CHLRE_16g692901v5, CobW C-terminal domain-containing protein, Chlamydomonas reinhardtii

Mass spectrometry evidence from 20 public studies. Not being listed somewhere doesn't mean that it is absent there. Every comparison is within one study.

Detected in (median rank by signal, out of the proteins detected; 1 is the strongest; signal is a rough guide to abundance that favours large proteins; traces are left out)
- cultured cells: rank 820 of 2600 (17 studies, middle half 690 to 1000)

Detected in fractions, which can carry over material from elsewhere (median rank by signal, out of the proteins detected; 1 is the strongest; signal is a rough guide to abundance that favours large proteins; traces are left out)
- cultured cells, thylakoids: rank 520 of 2200 (1 study)

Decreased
- high light for 24 h vs normal light, in Chlamydomonas reinhardtii cells grown photoautotrophically in TP medium (strains CC-124, CC-125 and CC-4375 IFT46::YFP): 1.8x (n=12)

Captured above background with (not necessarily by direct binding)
- HA-tagged uL5 pull-down (chloramphenicol) vs untagged control pull-down, in anti-HA pull-downs from Chlamydomonas reinhardtii cells: 7.2x (n=3)
- HA-tagged uS3 pull-down (chloramphenicol) vs wild-type untagged control pull-down, in anti-HA pull-downs from Chlamydomonas reinhardtii cells: 15x (n=3)
- uL5c-HA pull-down vs untagged control, both at 25 °C, in anti-HA pull-downs of plastid ribosomes (uL5c-HA) from Chlamydomonas reinhardtii CC-1690 cells vs anti-HA pull-downs from Chlamydomonas reinhardtii CC-1690 cells without HA-tagged protein: 12x (n=3)
- uL5c-HA pull-down vs untagged control, both after 15 min at 40 °C, in anti-HA pull-downs of plastid ribosomes (uL5c-HA) from Chlamydomonas reinhardtii CC-1690 cells vs anti-HA pull-downs from Chlamydomonas reinhardtii CC-1690 cells without HA-tagged protein: 4.9x (n=3)
- uL5c-HA pull-down vs untagged control, both after 180 min at 40 °C, in anti-HA pull-downs of plastid ribosomes (uL5c-HA) from Chlamydomonas reinhardtii CC-1690 cells vs anti-HA pull-downs from Chlamydomonas reinhardtii CC-1690 cells without HA-tagged protein: 41x (n=3)